## VIT_16s0098g01580, Luminal-binding protein 5, Vitis vinifera

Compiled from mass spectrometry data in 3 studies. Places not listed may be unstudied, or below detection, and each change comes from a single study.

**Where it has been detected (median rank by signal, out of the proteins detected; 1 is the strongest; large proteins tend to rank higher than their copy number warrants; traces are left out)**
young leaf (Vitis vinifera with Grapevine red blotch virus) [rank 420 of 2400 (1 study)]
young leaf [rank 430 of 2400 (1 study)]
leaf petiole (Vitis vinifera with Grapevine red blotch virus) [rank 560 of 4000 (1 study)]
leaf petiole [rank 570 of 3900 (1 study)]
leaf [rank 580 of 2900 (1 study)]
leaf (Vitis vinifera with Grapevine red blotch virus) [rank 590 of 3000 (1 study)]
berry skin [rank 490 of 1000 (1 study)]
berry skin (Vitis vinifera with Vitis labrusca) [rank 460 of 820 (1 study)]
berry mesocarp [rank 720 of 1400 (1 study)]